LOC100806067, Cell division cycle protein 48 homolog in Glycine max

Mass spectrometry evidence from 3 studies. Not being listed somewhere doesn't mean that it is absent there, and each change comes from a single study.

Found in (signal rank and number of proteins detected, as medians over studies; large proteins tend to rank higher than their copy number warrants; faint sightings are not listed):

  leaf [rank 780 of 7200 (1 study)]
  root [rank 850 of 5500 (1 study)]
  radicle [rank 1000 of 3100 (1 study)]